**cbs2 – 5'-AMP-activated protein kinase subunit gamma, Schizosaccharomyces pombe**

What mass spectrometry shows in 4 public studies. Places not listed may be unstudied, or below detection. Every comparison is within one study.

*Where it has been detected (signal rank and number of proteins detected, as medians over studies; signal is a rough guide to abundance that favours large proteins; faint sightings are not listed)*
cultured cells | #1400 of 2400 (3 studies, 1100 to 1600)

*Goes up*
fission yeast p41-nmt1:slp1 cells grown in EMM; thiamine (6 h, slp1 repression) vs 0 h: 1.5× (n=4)
culture medium of Schizosaccharomyces pombe cells grown in defined synthetic medium for 12 h; phosphate starvation for 12 h vs phosphate-replete medium: 3.9× (n=3)